# Saccharomyces cerevisiae CIN2 (Tubulin-specific chaperone C)

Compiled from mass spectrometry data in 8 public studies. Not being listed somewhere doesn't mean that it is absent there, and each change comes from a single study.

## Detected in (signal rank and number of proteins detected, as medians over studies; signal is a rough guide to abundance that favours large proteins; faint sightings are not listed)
- cultured cells — #2400 of 3800 (6 studies, 1800 to 2700)

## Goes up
- 2 h recovery vs YPE growth, wild type, in Saccharomyces cerevisiae cells: 1.5x (n=3)
- desiccated and rehydrated soluble fraction vs total lysate, in clarified lysate of Saccharomyces cerevisiae BY4742 cells from log-phase culture: 1.6x (n=3)

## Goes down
- rrp6 deletion vs wild type, both naive, in Saccharomyces cerevisiae BY4741 rrp6 deletion cells vs Saccharomyces cerevisiae BY4741 wild-type cells: 1.5x (n=4)